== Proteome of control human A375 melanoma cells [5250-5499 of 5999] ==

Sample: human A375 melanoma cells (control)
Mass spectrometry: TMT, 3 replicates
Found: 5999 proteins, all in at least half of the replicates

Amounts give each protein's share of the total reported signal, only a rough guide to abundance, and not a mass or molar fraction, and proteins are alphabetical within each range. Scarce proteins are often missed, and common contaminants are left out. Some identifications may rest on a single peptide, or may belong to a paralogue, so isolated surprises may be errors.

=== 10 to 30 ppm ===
Gene or accession	Protein id	Description
A0A0A1HAV6	A0A0A1HAV6	Ras-related protein Rab-3
A8K900	A8K900	Mitochondrial GTPase 1
ABI2	Q9NYB9	Abl interactor 2
ACSF3	Q4G176	Malonate--CoA ligase ACSF3, mitochondrial
ACTR6	F8VSD1	Actin-related protein 6
AHDC1	Q5TGY3	Transcription factor Gibbin
ANAPC4	D6RAP6	Anaphase-promoting complex subunit 4
AOC3	Q16853	Amine oxidase [copper-containing] 3
AP3M2	P53677	AP-3 complex subunit mu-2
ARAF	A0A0S2Z3F2	non-specific serine/threonine protein kinase
ATAD2B	Q9ULI0	ATPase family AAA domain-containing protein 2B
ATP11A	H0Y547	Phospholipid-transporting ATPase
B2R7I1	B2R7I1	cDNA, FLJ93452, highly similar to Homo sapiens nucleoporin like 2 (NUPL2), mRNA
B2RB32	B2RB32	Alpha-1,4 glucan phosphorylase
B2RC53	B2RC53	Alpha-(1,3)-fucosyltransferase
B2RDG4	B2RDG4	Pumilio homolog 3
B3KS35	B3KS35	cDNA FLJ35372 fis, clone SKMUS2001742, highly similar to Sarcoplasmic/endoplasmic reticulum calcium ATPase 1
B4DMK1	B4DMK1	cDNA FLJ60702, highly similar to Brain mitochondrial carrier protein 1
B4DTG3	B4DTG3	AP complex subunit beta
B4DTN6	B4DTN6	cDNA FLJ60152, highly similar to Zinc finger protein 295
B7Z1I4	B7Z1I4	cDNA FLJ57258, highly similar to Neurotrimin
B7Z6Y3	B7Z6Y3	cDNA FLJ61632, highly similar to SH3 domain-binding protein 1
B8XCX8	B8XCX8	EPC1/ASXL2b fusion protein
BCL7B	F2Z3H6	B-cell CLL/lymphoma 7 protein family member B
BEND3	Q5T5X7	BEN domain-containing protein 3
C1orf122	Q6ZSJ8	Uncharacterized protein C1orf122
CBX4	A0A0S2Z5B2	Chromobox homolog 4 (Pc class homolog, Drosophila), isoform CRA_a
CCK	P06307	Cholecystokinin
CHD9	Q3L8U1	Chromodomain-helicase-DNA-binding protein 9
CLMN	A1A4B9	CLMN protein
COQ3	F6WGP0	Ubiquinone biosynthesis O-methyltransferase, mitochondrial
COX14	Q96I36	Cytochrome c oxidase assembly protein COX14
CPS1	P31327	Carbamoyl-phosphate synthase [ammonia], mitochondrial
CT45A6	P0DMU7	Cancer/testis antigen family 45 member A6
DDO	Q99489	D-aspartate oxidase
DDT3	A0A0F7RQT4	D-dopachrome tautomerase 3
DHRS11	A0A087WZN3	Dehydrogenase/reductase SDR family member 11
DHX32	Q7L7V1	Putative pre-mRNA-splicing factor ATP-dependent RNA helicase DHX32
DOLK	Q9UPQ8	Dolichol kinase
EAPP	G3V2W9	E2F-associated phosphoprotein
EEF1D	Q9BW34	EEF1D protein
FARP1	C9JME2	FERM, ARHGEF and pleckstrin domain-containing protein 1
FLYWCH2	Q96CP2	FLYWCH family member 2
FSIP1	Q8NA03	Fibrous sheath-interacting protein 1
GANAB	E9PKU7	Neutral alpha-glucosidase AB
GEMIN7	Q9H840	Gem-associated protein 7
GLTP	Q9NZD2	Glycolipid transfer protein
GSTM2	E9PHN7	Glutathione S-transferase
GSTT1	A0A0G2JRQ5	glutathione transferase
HLA-DQA1	P01909	HLA class II histocompatibility antigen, DQ alpha 1 chain
HZGJ	Q86YQ0	Dynein axonemal assembly factor 10
IFITM3	A0A7P0TBF9	Interferon-induced transmembrane protein 3
IMMT	Q16891	MICOS complex subunit MIC60
JTB	O76095	Protein JTB
KAI1	Q6LET0	Tetraspanin
KCTD5	Q9NXV2	BTB/POZ domain-containing protein KCTD5
KMT2B	A0A8I5KPK0	Histone-lysine N-methyltransferase 2B
LCP1	P13796	Plastin-2
LDAH	A0A0A0MSH6	Lipid droplet-associated hydrolase
LDLRAP1	Q5SW96	Low density lipoprotein receptor adapter protein 1
LYRM7	Q5U5X0	Complex III assembly factor LYRM7
MAGED1	A0A024R254	Melanoma antigen family D, 1, isoform CRA_a
MAP3K6	O95382	Mitogen-activated protein kinase kinase kinase 6
MAP4	A0A024R2V2	Microtubule-associated protein 4, isoform CRA_e
MFSD1	H7C5U3	Major facilitator superfamily domain-containing protein 1
MIF4GD	A0A0S2Z5T5	MIF4G domain containing isoform 1
MRPL14	Q6P1L8	Large ribosomal subunit protein uL14m
NAT14	M0R1E3	Probable N-acetyltransferase 14
NCOA6	Q14686	Nuclear receptor coactivator 6
NHSL3	Q9P206	NHS-like protein 3
NSD3	Q9BZ95	Histone-lysine N-methyltransferase NSD3
O60838	O60838	Vacuolar protein sorting-associated protein 52 homolog
OBI1	Q5W0B1	ORC ubiquitin ligase 1
ORC2L	A0A024R411	Origin recognition complex subunit 2
ORMDL2	F8VXD5	ORM1-like protein 2
PARD3	Q5VWU8	Partitioning defective 3 homolog
PARD6B	Q9BYG5	Partitioning defective 6 homolog beta
PCTK2	A0A024RBH0	PCTAIRE protein kinase 2, isoform CRA_a
PDCD7	Q8N8D1	Programmed cell death protein 7
PHF10	Q8WUB8	PHD finger protein 10
PITRM1	A0A7I2V5H2	Presequence protease, mitochondrial
PLEC1	Q8WXV6	Plectin isoform 1a
PMM1	A0A024R1U5	Phosphomannomutase
PNKD	A0A8I5QKK6	Probable hydrolase PNKD
PNPLA2	G4WMG7	Patatin-like phospholipase domain containing 2
POP4	O95707	Ribonuclease P protein subunit p29
PRPF40A	A0A8V8TM87	Pre-mRNA-processing factor 40 homolog A
PYCR3	Q53H96	Pyrroline-5-carboxylate reductase 3
Q53F41	Q53F41	Translation factor sui1 homolog
Q53FV8	Q53FV8	Presenilin
Q6LC01	Q6LC01	Tubulin beta chain
Q96MK6	Q96MK6	cDNA FLJ32216 fis, clone PLACE6003745
Q96MW4	Q96MW4	SH3 domain-binding protein 5
RGS19	Q6I9S5	RGS19 protein
RPL15	A0A2R8Y738	Ribosomal protein L15
SDR39U1	Q9NRG7	Epimerase family protein SDR39U1
SERPINB2	P05120	Plasminogen activator inhibitor 2
SF1	L0R8E5	Alternative protein SF1
SFT2D1	Q8WV19	Vesicle transport protein SFT2A
SGF29	Q96ES7	SAGA-associated factor 29
SKIV2L	A0A024RCU1	Superkiller viralicidic activity 2-like (S. cerevisiae), isoform CRA_b
SLC25A40	Q8TBP6	Mitochondrial glutathione transporter SLC25A40
SLC8A1	E9PCL8	Sodium/calcium exchanger 1
SORT1	Q99523	Sortilin
SPATA13	E9PFR9	Spermatogenesis-associated protein 13
SRPX	P78539	Sushi repeat-containing protein SRPX
SYDE2	A0A2X0SFY5	SYDE2
TAOK2	Q9UL54	Serine/threonine-protein kinase TAO2
TBC1D25	Q3MII6	TBC1 domain family member 25
TCF20	W5ZR30	Transcription factor 20
THNSL1	Q8IYQ7	Threonine synthase-like 1
TOMM20	Q15388	Mitochondrial import receptor subunit TOM20 homolog
TRAF6	Q9Y4K3	TNF receptor-associated factor 6
TRHDE	Q9UKU6	Thyrotropin-releasing hormone-degrading ectoenzyme
TRIM11	Q96F44	E3 ubiquitin-protein ligase TRIM11
TRIM41	H0Y9T3	E3 ubiquitin-protein ligase TRIM41
TRIM8	Q9BZR9	E3 ubiquitin-protein ligase TRIM8
TTC7A	G5E9G4	Tetratricopeptide repeat domain 7A, isoform CRA_a
TUSC2	O75896	Tumor suppressor candidate 2
TXNL1	O43396	Thioredoxin-like protein 1
VAMP2	J3QRU4	Vesicle-associated membrane protein 2
VGLL4	Q14135	Transcription cofactor vestigial-like protein 4
WASHC2A	F8W7U3	WASH complex subunit 2A
WDR62	A0A7P0T9G3	WD repeat-containing protein 62
ZFAND1	Q8TCF1	AN1-type zinc finger protein 1
ZNF143	E7EN86	Zinc finger protein 143
ZNF593	O00488	Zinc finger protein 593
ZWINT	A0A024QZN5	ZW10 interactor, isoform CRA_b

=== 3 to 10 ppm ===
Id	Protein id	Protein name
A0A1U9X8R9	A0A1U9X8R9	RING-type E3 ubiquitin transferase
ABCC1	I3L4X2	ABC-type glutathione-S-conjugate transporter
AHNAK2	Q8IVF2	Protein AHNAK2
AKAP11	Q9UKA4	A-kinase anchor protein 11
ANAPC13	Q9BS18	Anaphase-promoting complex subunit 13
ARHGAP10	A0A2X0SFB3	Rho GTPase-activating protein 10
ARHGEF10	H0YAN8	Rho guanine nucleotide exchange factor 10
ARL8A	A0A024R977	ADP-ribosylation factor-like 8A, isoform CRA_a
ARMC9	A0A804HL13	LisH domain-containing protein ARMC9
B2RDH1	B2RDH1	cDNA, FLJ96605, highly similar to Homo sapiens retinol dehydrogenase 13 (all-trans and 9-cis) (RDH13), mRNA
B4DDM0	B4DDM0	Ribosomal protein S6 kinase
B4DDN9	B4DDN9	Leucine-rich repeat protein SHOC-2
B4DHD2	B4DHD2	cDNA FLJ55458, highly similar to Programmed cell death 6-interacting protein
B4DJ79	B4DJ79	cDNA FLJ55847
B4DL08	B4DL08	RNA helicase
B4DPW0	B4DPW0	cDNA FLJ60779, highly similar to BTB/POZ domain-containing protein KCTD9
C12orf31	A0A024RB76	Protein LLP homolog
CCDC134	Q9H6E4	Coiled-coil domain-containing protein 134
CDK13	A0A2R8Y7W5	Cyclin-dependent kinase 13
CEBPZ	Q03701	CCAAT/enhancer-binding protein zeta
CEP97	Q8IW35	Centrosomal protein of 97 kDa
CINP	Q9BW66	Cyclin-dependent kinase 2-interacting protein
CLASP1	A0A8V8TRF6	CLIP-associating protein 1
CS	H0YIC4	Citrate synthase
CSNK1D	H7BYT1	Casein kinase I isoform delta
DKFZp686O0215	Q7Z3H5	mitogen-activated protein kinase
DMAC2L	Q99766	ATP synthase subunit s, mitochondrial
DUOX1	A0A024R5R2	NAD(P)H oxidase (H2O2-forming)
ESS2	F8WEF8	Splicing factor ESS-2 homolog
FLVCR1	Q9Y5Y0	Choline/ethanolamine transporter FLVCR1
FYN	P06241	Tyrosine-protein kinase Fyn
G6PD	Q2Q9H2	Glucose-6-phosphate 1-dehydrogenase
GNG10	P50151	Guanine nucleotide-binding protein G(I)/G(S)/G(O) subunit gamma-10
GPC1	H7BZL4	Glypican-1
GPR110	A0PJH0	GPR110 protein
GYPC	P04921	Glycophorin-C
HABP4	Q5JVS0	Intracellular hyaluronan-binding protein 4
hCG_30600	A0A024R8D5	glutathione transferase
HDDC3	Q8N4P3	Guanosine-3',5'-bis(diphosphate) 3'-pyrophosphohydrolase MESH1
HEBP1	A0A3B3IRV5	Heme-binding protein 1
HEMK2	Q9Y5N5	Methyltransferase HEMK2
HNRNPA3	P51991	Heterogeneous nuclear ribonucleoprotein A3
INTS8	E5RG48	Integrator complex subunit 8
JUND	P17535	Transcription factor JunD
JUP	A0A0S2Z487	Junction plakoglobin
KLHL26	Q53HC5	Kelch-like protein 26
L3HYPDH	E9PKK7	trans-L-3-hydroxyproline dehydratase
LARP6	Q9BRS8	La-related protein 6
LOC392793	A4D1M6	Elongation factor 1-beta
LOC402299	A4D1P0	Aldo_ket_red domain-containing protein
MAEA	Q7L5Y9	E3 ubiquitin-protein transferase MAEA
MAPK10	A0A286YF97	Stress-activated protein kinase JNK
MCM8	A0A0S2Z5Q9	DNA helicase
MCRIP2	Q9BUT9	MAPK regulated corepressor interacting protein 2
MCUR1	Q96AQ8	Mitochondrial calcium uniporter regulator 1
METTL26	H3BNT3	Methyltransferase-like 26
MFF	Q9GZY8	Mitochondrial fission factor
MIS18A	Q9NYP9	Protein Mis18-alpha
MRPL55	Q7Z7F7	Large ribosomal subunit protein mL55
MRPL57	Q9BQC6	Large ribosomal subunit protein mL63
MRPS33	C9JBY7	28S ribosomal protein S33, mitochondrial
MTG2	Q9H4K7	Mitochondrial ribosome-associated GTPase 2
MTRR	Q9UBK8	Methionine synthase reductase
MYL6	G3V1V0	Myosin light polypeptide 6
NAA20	A8MZB2	N-acetyltransferase 5 (ARD1 homolog, S. cerevisiae), isoform CRA_a
NAA38	I3L3Z2	N-alpha-acetyltransferase 38, NatC auxiliary subunit
ND6	H9P7D9	NADH-ubiquinone oxidoreductase chain 6
NEDD4	A0A024R5S9	E3 ubiquitin-protein ligase
NFATC2IP	Q8NCF5	NFATC2-interacting protein
NR4A1	A0A024R126	Nuclear receptor subfamily 4 group A member 1
NSRP1	A0A024QZ33	Nuclear speckle splicing regulatory protein 1
PAXIP1	Q6ZW49	PAX-interacting protein 1
PCYT2	I3L1R7	ethanolamine-phosphate cytidylyltransferase
PEX10	Q6FGN0	PEX10 protein
PIP4P2	Q8N4L2	Type 2 phosphatidylinositol 4,5-bisphosphate 4-phosphatase
PISD	B1AKM8	Phosphatidylserine decarboxylase proenzyme, mitochondrial
PLSCR1	H7C5I5	Phospholipid scramblase
POLD4	Q6NSD7	Polymerase (DNA-directed), delta 4
POLR2L	P62875	DNA-directed RNA polymerases I, II, and III subunit RPABC5
POP5	Q969H6	Ribonuclease P/MRP protein subunit POP5
PPP2R3A	Q6P0N9	Protein phosphatase 2 (Formerly 2A), regulatory subunit B, alpha
PRRT3	Q5FWE3	Proline-rich transmembrane protein 3
PSMG4	D6RB92	Proteasome assembly chaperone 4
PTBP2	A0A7I2RVZ4	Polypyrimidine tract-binding protein 2
PTOV1	M0QYQ4	Prostate tumor overexpressed gene 1, isoform CRA_i
PTRH1	A0A096LP22	Probable peptidyl-tRNA hydrolase
Q53ES5	Q53ES5	Crossover junction endonuclease MUS81
Q6ZS32	Q6ZS32	cDNA FLJ45870 fis, clone OCBBF3005330, highly similar to FYVE finger-containing phosphoinositide kinase
Q71US4	Q71US4	eIF-2B-delta-like protein
Q8NAW0	Q8NAW0	selenide, water dikinase
Q8WYY9	Q8WYY9	Myotubularin related protein 14
RAP2A	P10114	Ras-related protein Rap-2a
RBL1	P28749	Retinoblastoma-like protein 1
RIC1	H0YFN7	Protein RIC1 homolog
RNASEN	A0A024RE13	Ribonuclease III, nuclear, isoform CRA_a
RPGR	A0A2R8YFT6	X-linked retinitis pigmentosa GTPase regulator
S100B	P04271	Protein S100-B
SLC35A2	P78381	UDP-galactose translocator
SMYD3	B3KN46	SET and MYND domain containing 3, isoform CRA_a
SNAPC3	Q92966	snRNA-activating protein complex subunit 3
SPECC1	A0A7I2V562	Cytospin-B
STAT5B	A0A8V8TM84	Signal transducer and activator of transcription 5B
SUFU	A0A223LX15	Suppressor of fused homolog
SUMO1	A0A024R3Z2	Small ubiquitin-related modifier
SYNE2	G3V3D4	Nesprin-2
TIA1	F8W8I6	Cytotoxic granule-associated RNA-binding protein TIA1
TIMM22	Q9Y584	Mitochondrial import inner membrane translocase subunit Tim22
TIMP2	A0A024R8V7	Metalloproteinase inhibitor 2
TLCD1	Q96CP7	TLC domain-containing protein 1
TMED3	A0A140VKD1	Testis tissue sperm-binding protein Li 48e
TMEM49	B4DGZ7	Transmembrane protein 49, isoform CRA_c
TOM1	O60784	Target of Myb1 membrane trafficking protein
TTC33	Q6PID6	Tetratricopeptide repeat protein 33
TUBGCP4	Q9BVR6	Gamma-tubulin complex component
UBAP1	A0A0D9SG79	Ubiquitin-associated protein 1
UBE2J2	D6RD90	Ubiquitin-conjugating enzyme E2 J2
UNC13D	Q70J99	Protein unc-13 homolog D
WDR59	H3BMH3	GATOR complex protein WDR59
WDR7	Q9Y4E6	WD repeat-containing protein 7
WDR83	Q9BRX9	WD repeat domain-containing protein 83
WDTC1	Q8N5D0	WD and tetratricopeptide repeats protein 1
XTP11	B6E614	polynucleotide adenylyltransferase